Cavia porcellus CMBL (DLH domain-containing protein)

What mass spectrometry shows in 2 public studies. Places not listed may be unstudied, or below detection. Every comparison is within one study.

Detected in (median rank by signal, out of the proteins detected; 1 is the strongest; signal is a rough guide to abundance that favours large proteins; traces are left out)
- choroid  #1800 of 6700 (1 study)
- cochlea  #880 of 1300 (1 study)
- sclera  #2000 of 6100 (1 study)
- retina  #2800 of 6600 (1 study)